## Fumarylacetoacetate hydrolase family protein (RHTO_04644), Rhodotorula toruloides

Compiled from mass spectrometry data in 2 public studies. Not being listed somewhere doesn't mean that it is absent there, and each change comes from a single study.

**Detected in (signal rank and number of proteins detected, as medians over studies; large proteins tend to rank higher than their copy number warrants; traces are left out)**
  cultured cells: rank 1800 of 3100 (1 study)

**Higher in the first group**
  Rhodotorula toruloides CBS 14 cells grown in batch bioreactor cultures under nitrogen limitation; xylose vs glucose as sole carbon source: quantified only in xylose (n=3)

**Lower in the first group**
  Rhodotorula toruloides cells grown on xylose in batch bioreactors; 120 h stationary phase vs 48 h exponential phase: 1.7x (n=3)
  Rhodotorula toruloides cells grown on xylose in batch bioreactors; 168 h late stationary phase vs 48 h exponential phase: 2x (n=3)